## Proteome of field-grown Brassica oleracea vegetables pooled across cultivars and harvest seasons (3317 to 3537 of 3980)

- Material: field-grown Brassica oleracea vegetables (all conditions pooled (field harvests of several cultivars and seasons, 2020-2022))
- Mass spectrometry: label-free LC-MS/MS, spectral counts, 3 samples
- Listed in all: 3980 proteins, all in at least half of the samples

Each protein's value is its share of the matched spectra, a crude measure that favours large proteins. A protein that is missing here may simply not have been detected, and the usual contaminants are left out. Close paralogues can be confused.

Rank	Id	Description	Amount (ppm)	Seen in
3317	XP_013600078.1	50S ribosomal protein L17, chloroplastic	18	2/3
3318	Bo8g095330.1	cytidinediphosphate diacylglycerol synthase 5	18	2/3
3319	XP_013591156.1	nuclear-pore anchor-like	18	2/3
3320	XP_013637701.1	polyadenylate-binding protein-interacting protein 11	18	2/3
3321	XP_013588552.1	membrane-associated progesterone-binding protein 4 isoform X1	18	2/3
3322	XP_013633738.1	inosine triphosphate pyrophosphatase	18	2/3
3323	XP_013612134.1	beta-glucosidase BoGH3B-like	18	2/3
3324	Bo1g094450.1	Transmembrane 9 superfamily member	18	2/3
3325	XP_013611461.1	cell division cycle and apoptosis regulator protein 1 isoform X1	18	3/3
3326	XP_013592440.1	LETM1 and EF-hand domain-containing protein 1, mitochondrial	18	2/3
3327	Bo8g112860.1	Uncharacterized protein	18	2/3
3328	XP_013586906.1	chloroplast stem-loop binding protein of 41 kDa b, chloroplastic	18	3/3
3329	XP_013621839.1	protein EXORDIUM-like 2	18	2/3
3330	XP_013636852.1	UDP-glycosyltransferase 71D1-like	18	3/3
3331	XP_013591783.1	uncharacterized protein LOC106300228	18	2/3
3332	XP_013636545.1	acyl carrier protein 4, chloroplastic	18	3/3
3333	XP_013625692.1	coatomer subunit epsilon-2	18	3/3
3334	Bo5g003220.1	nuclear encoded CLP protease 5	18	2/3
3335	Bo7g114840.1	Uncharacterized protein	18	2/3
3336	Bo8g098710.1		18	2/3
3337	Bo3g162730.1		18	2/3
3338	XP_013603328.1	mitogen-activated protein kinase 8 isoform X1	18	3/3
3339	XP_013636518.1	putative clathrin assembly protein At2g25430	17	3/3
3340	XP_013625974.1	2,3-dimethylmalate lyase isoform X1	17	3/3
3341	XP_013625682.1	histone H2B.10-like	17	2/3
3342	XP_013597620.1	subtilisin-like protease SBT1.7	17	3/3
3343	XP_013618156.1	farnesyl pyrophosphate synthase 2	17	2/3
3344	XP_013616082.1	60S ribosomal protein L9-1-like	17	2/3
3345	XP_013588121.1	sucrose synthase 6	17	2/3
3346	XP_013600252.1	annexin D1-like	17	2/3
3347	XP_013603183.1	heat shock 70 kDa protein 5	17	3/3
3348	XP_013587971.1	chaperone protein dnaJ 15	17	3/3
3349	XP_013591832.1	uncharacterized protein LOC106300271	17	2/3
3350	XP_013623334.1	uncharacterized protein At2g17340-like isoform X1	17	2/3
3351	Bo1g147560.1		17	2/3
3352	XP_013606828.1	putative glucose-6-phosphate 1-epimerase	17	2/3
3353	XP_013599336.1	conserved oligomeric Golgi complex subunit 2-like	17	2/3
3354	XP_013591792.1	probable pectin methyltransferase QUA2	17	2/3
3355	XP_013598879.1	protein diaphanous homolog 1-like	17	2/3
3356	XP_013597906.1	LOW QUALITY PROTEIN: myosin-6-like	17	3/3
3357	XP_013618092.1	ubiquitin-like protein 5	17	2/3
3358	XP_013606687.1	protein TIC 20-II, chloroplastic	17	3/3
3359	XP_013591812.1	geranylgeranyl diphosphate reductase, chloroplastic	17	2/3
3360	XP_013626122.1	mitochondrial pyruvate carrier 1	17	3/3
3361	XP_013630914.1	choline-phosphate cytidylyltransferase 1-like isoform X1	17	2/3
3362	XP_013583625.1	60S ribosomal protein L10-1	17	2/3
3363	Bo7g072730.1		17	2/3
3364	XP_013629042.1	nucleolin-like isoform X1	17	3/3
3365	XP_013599686.1	probable pectinesterase/pectinesterase inhibitor 35	17	3/3
3366	XP_013620884.1	cullin-associated NEDD8-dissociated protein 1	17	2/3
3367	XP_013612615.1	eukaryotic peptide chain release factor subunit 1-3	17	2/3
3368	XP_013604869.1	multiple inositol polyphosphate phosphatase 1-like isoform X1	17	2/3
3369	XP_013612996.1	xyloglucan 6-xylosyltransferase 2	17	2/3
3370	Bo1g151700.1	Protein YIPF	17	2/3
3371	XP_013622723.1	40S ribosomal protein S4-1-like	17	2/3
3372	XP_013588024.1	ribosome-binding ATPase YchF	17	2/3
3373	XP_013607046.1	nifU-like protein 2, chloroplastic	17	3/3
3374	XP_013587145.1	novel plant SNARE 13-like	17	2/3
3375	XP_013629133.1	beta-D-xylosidase 4	17	3/3
3376	Bo1g147340.1	RAB GTPase homolog A5B	17	2/3
3377	XP_013611338.1	splicing factor 3B subunit 4	17	3/3
3378	XP_013620494.1	pre-mRNA-splicing factor ATP-dependent RNA helicase PRP16 isoform X1	17	2/3
3379	XP_013599426.1	protease Do-like 1, chloroplastic	17	2/3
3380	XP_013585579.1	uncharacterized protein LOC106294542	16	3/3
3381	XP_013598817.1	uncharacterized protein LOC106306663	16	2/3
3382	XP_013621812.1	NAD-dependent malic enzyme 2, mitochondrial-like	16	2/3
3383	XP_013606417.1	ATP synthase subunit delta, chloroplastic	16	2/3
3384	Bo8g108920.1		16	2/3
3385	XP_013612574.1	pentatricopeptide repeat-containing protein At5g15980, mitochondrial	16	2/3
3386	XP_013585567.1	protein QUIRKY	16	2/3
3387	XP_013592147.1	scarecrow-like protein 5 isoform X1	16	2/3
3388	XP_013597661.1	chitotriosidase-1-like isoform X1	16	2/3
3389	XP_013596115.1	small nuclear ribonucleoprotein E	16	3/3
3390	XP_013604625.1	thioredoxin domain-containing protein PLP3A-like	16	2/3
3391	XP_013600103.1	target of Myb protein 1-like	16	3/3
3392	Bo5g137820.1		16	2/3
3393	XP_013586062.1	nuclear pore complex protein NUP155	16	2/3
3394	XP_013620845.1	homogentisate 1,2-dioxygenase	16	2/3
3395	XP_013598917.1	50S ribosomal protein L19-2, chloroplastic	16	2/3
3396	XP_013637398.1	galactinol synthase 1	16	2/3
3397	XP_013598861.1	putative MO25-like protein At5g47540	16	2/3
3398	XP_013631421.1	methionine aminopeptidase 1A	16	2/3
3399	XP_013595459.1	probable prefoldin subunit 3	16	2/3
3400	XP_013586707.1	uncharacterized protein LOC106295371 isoform X1	16	2/3
3401	XP_013606467.1	pentatricopeptide repeat-containing protein At1g61870, mitochondrial	16	2/3
3402	XP_013587417.1	uncharacterized protein LOC106295949 isoform X1	16	3/3
3403	XP_013583724.1	protein NUCLEAR FUSION DEFECTIVE 2-like	16	3/3
3404	XP_013612432.1	ubiquitin domain-containing protein DSK2b-like	16	3/3
3405	XP_013609200.1	mitochondrial import receptor subunit TOM9-2-like	16	2/3
3406	Bo5g016940.1	Uncharacterized protein	16	2/3
3407	Bo3g012690.1	BolA-like family protein	16	2/3
3408	XP_013638586.1	uncharacterized protein LOC106343808	16	2/3
3409	XP_013613229.1	transportin-3-like	16	2/3
3410	XP_013602867.1	protein AE7-like 1	16	3/3
3411	XP_013605508.1	protein fluG-like	16	3/3
3412	XP_013631003.1	uncharacterized protein At2g34460, chloroplastic	16	3/3
3413	XP_013585601.1	PRA1 family protein E	16	2/3
3414	XP_013587056.1	probable methyltransferase PMT28	16	2/3
3415	XP_013629172.1	mitochondrial import receptor subunit TOM40-1-like	16	2/3
3416	XP_013611998.1	probable ubiquitin conjugation factor E4	16	2/3
3417	XP_013622678.1	T-complex protein 1 subunit alpha-like	16	2/3
3418	XP_013628865.1	kinesin-like protein KCA1 isoform X1	15	2/3
3419	XP_013612672.1	alkane hydroxylase MAH1-like	15	2/3
3420	XP_013593268.1	D-aminoacyl-tRNA deacylase isoform X1	15	2/3
3421	Bo6g106660.1	Protein of unknown function (DUF1218)	15	2/3
3422	XP_013613841.1	pto-interacting protein 1-like	15	2/3
3423	XP_013636589.1	30S ribosomal protein S20, chloroplastic-like	15	2/3
3424	Bo9g174570.1	Carboxypeptidase	15	2/3
3425	XP_013612874.1	protein phosphatase 1 regulatory subunit SDS22	15	2/3
3426	XP_013636861.1	serrate RNA effector molecule	15	2/3
3427	XP_013593443.1	ent-kaurene oxidase, chloroplastic	15	3/3
3428	XP_013627991.1	coatomer subunit zeta-2	15	2/3
3429	XP_013613969.1	putative GDP-L-fucose synthase 2	15	3/3
3430	XP_013591526.1	L-cysteine desulfhydrase	15	2/3
3431	XP_013586850.1	1-aminocyclopropane-1-carboxylate oxidase 4	15	3/3
3432	XP_013606391.1	uncharacterized protein LOC106313176 isoform X3	15	2/3
3433	XP_013632084.1	uncharacterized protein LOC106337527	15	3/3
3434	XP_013630716.1	ABC transporter B family member 25, mitochondrial	15	3/3
3435	XP_013623118.1	endoplasmic reticulum-Golgi intermediate compartment protein 3-like	15	3/3
3436	XP_013586149.1	cysteine desulfurase 1, chloroplastic	15	2/3
3437	XP_013612005.1	signal peptide peptidase-like	15	2/3
3438	Bo8g100770.1		15	2/3
3439	Bo9g184850.1	Protein kinase family protein	15	2/3
3440	XP_013604913.1	pre-mRNA-splicing factor cwc-21	15	3/3
3441	Bo6g028100.1		15	2/3
3442	XP_013593921.1	prosaposin-like	15	2/3
3443	XP_013598537.1	S-alkyl-thiohydroximate lyase SUR1-like isoform X1	15	2/3
3444	XP_013588395.1	actin-related protein 7	15	2/3
3445	XP_013606403.1	rootletin isoform X1	15	2/3
3446	XP_013599344.1	leucine-rich repeat extensin-like protein 5 isoform X1	15	3/3
3447	XP_013628625.1	protein TIC 56, chloroplastic	15	3/3
3448	XP_013604618.1	uncharacterized protein LOC106311849	15	3/3
3449	XP_013588236.1	putative G3BP-like protein	15	3/3
3450	XP_013585308.1	25.3 kDa heat shock protein, chloroplastic	15	2/3
3451	XP_013604604.1	probable polygalacturonase	15	2/3
3452	XP_013620248.1	12-oxophytodienoate reductase 1	15	2/3
3453	Bo2g165400.1		15	2/3
3454	XP_013629679.1	probable methyltransferase PMT13	15	2/3
3455	XP_013593612.1	putative ER lumen protein-retaining receptor C28H8.4	15	2/3
3456	XP_013629853.1	probable leucine-rich repeat receptor-like serine/threonine-protein kinase At3g14840 isoform X1	15	3/3
3457	XP_013618352.1	L-ascorbate peroxidase 5, peroxisomal	15	2/3
3458	XP_013591579.1	nitrate reductase	15	2/3
3459	XP_013619212.1	uncharacterized protein LOC106325701	15	3/3
3460	Bo8g064830.1		15	2/3
3461	Bo2g080450.1	Nascent polypeptide-associated complex subunit beta	15	2/3
3462	Bo6g122180.1	Gamma-glutamyl hydrolase	15	2/3
3463	XP_013604289.1	paladin-like	15	2/3
3464	XP_013612099.1	WD-40 repeat-containing protein MSI2	15	2/3
3465	XP_013612056.1	subtilisin-like protease SBT1.7	15	3/3
3466	XP_013584243.1	PITH domain-containing protein At3g04780	15	2/3
3467	XP_013638087.1	3-hydroxybutyryl-CoA dehydrogenase	15	2/3
3468	XP_013614223.1	trafficking protein particle complex subunit 5-like	15	2/3
3469	XP_013615675.1	betaine aldehyde dehydrogenase 2, mitochondrial-like, partial	15	2/3
3470	XP_013627896.1	DNA-directed RNA polymerase II subunit 1	15	2/3
3471	XP_013585476.1	uncharacterized protein At1g32220, chloroplastic	15	2/3
3472	XP_013612014.1	CAAX prenyl protease 1 homolog	15	3/3
3473	Bo7g095270.1	Uncharacterized protein	14	2/3
3474	Bo4g154670.1	Uncharacterized protein	14	2/3
3475	XP_013588311.1	carbamoyl-phosphate synthase small chain, chloroplastic-like isoform X1	14	2/3
3476	XP_013635760.1	mitochondrial acidic protein MAM33	14	2/3
3477	XP_013602019.1	BAG family molecular chaperone regulator 4-like	14	3/3
3478	XP_013615251.1	succinyl-CoA ligase	14	2/3
3479	XP_013631026.1	cysteine--tRNA ligase, chloroplastic/mitochondrial isoform X1	14	2/3
3480	Bo9g010410.1	Mitochondrial Rho GTPase	14	2/3
3481	XP_013630791.1	serine/threonine-protein phosphatase 2A activator-like	14	2/3
3482	XP_013600658.1	protein GrpE-like	14	2/3
3483	Bo3g177110.1	LOCATED IN: endoplasmic reticulum, plasma membrane	14	2/3
3484	XP_013608786.1	psbP domain-containing protein 5, chloroplastic	14	2/3
3485	Bo7g082370.1		14	2/3
3486	XP_013598317.1	dynamin-related protein 3A-like isoform X1	14	2/3
3487	XP_013630244.1	bifunctional phosphatase IMPL2, chloroplastic	14	2/3
3488	XP_013629561.1	T-complex protein 1 subunit zeta 1-like	14	2/3
3489	XP_013590316.1	uncharacterized protein LOC106298718	14	2/3
3490	XP_013630838.1	uncharacterized protein LOC106336540	14	2/3
3491	XP_013628925.1	probable LRR receptor-like serine/threonine-protein kinase RFK1	14	2/3
3492	XP_013593413.1	pre-mRNA-splicing factor syf2 isoform X1	14	2/3
3493	Bo7g037690.1	Ubiquinone biosynthesis monooxygenase COQ6, mitochondrial	14	2/3
3494	XP_013615488.1	uncharacterized protein LOC106321797	14	2/3
3495	XP_013625180.1	probable plastid-lipid-associated protein 8, chloroplastic	14	2/3
3496	XP_013605607.1	RNA-binding protein 25 isoform X1	14	2/3
3497	XP_013600285.1	glycine cleavage system H protein 3, mitochondrial-like	14	3/3
3498	XP_013617970.1	monocopper oxidase-like protein SKS1	14	2/3
3499	XP_013604200.1	aminoacyl tRNA synthase complex-interacting multifunctional protein 1	14	2/3
3500	Bo3g074630.1	Serine/threonine-protein phosphatase	14	2/3
3501	XP_013613924.1	short-chain dehydrogenase reductase 3b	14	2/3
3502	XP_013585694.1	thioredoxin-like protein CITRX, chloroplastic	14	2/3
3503	XP_013612506.1	uncharacterized protein LOC106318892	14	2/3
3504	XP_013593918.1	uncharacterized protein LOC106301966 isoform X1	14	2/3
3505	Bo5g021150.1	Uncharacterized protein	14	2/3
3506	XP_013630871.1	apolipoprotein A-IV isoform X1	14	2/3
3507	XP_013612669.1	serine/threonine-protein kinase pakF	14	2/3
3508	XP_013625603.1	probable 3-hydroxyisobutyrate dehydrogenase, mitochondrial	14	2/3
3509	XP_013597854.1	nuclear pore complex protein NUP205 isoform X1	14	2/3
3510	XP_013637668.1	pumilio homolog 24	14	2/3
3511	XP_013613692.1	RNA-binding protein cabeza-like	14	2/3
3512	XP_013615943.1	endoglucanase 17-like	14	3/3
3513	XP_013608693.1	uncharacterized protein LOC106315497	14	2/3
3514	XP_013638277.1	acyl-CoA thioesterase 2	14	2/3
3515	XP_013599946.1	probable protein phosphatase 2C 21	14	2/3
3516	XP_013591587.1	vacuolar protein sorting-associated protein 35B	14	2/3
3517	XP_013636264.1	ubiquitin-activating enzyme E1 1-like	14	2/3
3518	XP_013606008.1	DNA ligase 1	14	3/3
3519	XP_013629917.1	aldehyde dehydrogenase family 2 member C4	14	2/3
3520	XP_013604288.1	protein FATTY ACID EXPORT 7	14	2/3
3521	XP_013587673.1	uncharacterized membrane protein At1g75140	14	2/3
3522	XP_013635759.1	nuclear pore complex protein NUP93A	14	3/3
3523	XP_013598936.1	S-alkyl-thiohydroximate lyase SUR1 isoform X1	14	2/3
3524	XP_013612054.1	trafficking protein particle complex II-specific subunit 130 homolog isoform X1	14	2/3
3525	XP_013585300.1	protein CURVATURE THYLAKOID 1A, chloroplastic-like	14	2/3
3526	XP_013630365.1	2-oxoisovalerate dehydrogenase subunit beta 1, mitochondrial	14	2/3
3527	XP_013606433.1	superoxide dismutase	14	3/3
3528	XP_013593744.1	ultraviolet-B receptor UVR8	13	2/3
3529	XP_013606314.1	uncharacterized protein LOC106313118	13	2/3
3530	XP_013628592.1	protein MOR1 isoform X1	13	2/3
3531	XP_013602068.1	glutathione S-transferase DHAR1, mitochondrial-like	13	2/3
3532	XP_013604286.1	ATP-dependent zinc metalloprotease FTSH 4, mitochondrial-like	13	2/3
3533	XP_013612730.1	PP2A regulatory subunit TAP46	13	2/3
3534	Bo5g136440.1	Uncharacterized protein	13	2/3
3535	XP_013602063.1	diphosphomevalonate decarboxylase-like	13	2/3
3536	XP_013629623.1	general negative regulator of transcription subunit 3-like isoform X1	13	2/3
3537	Bo3g055100.1		13	2/3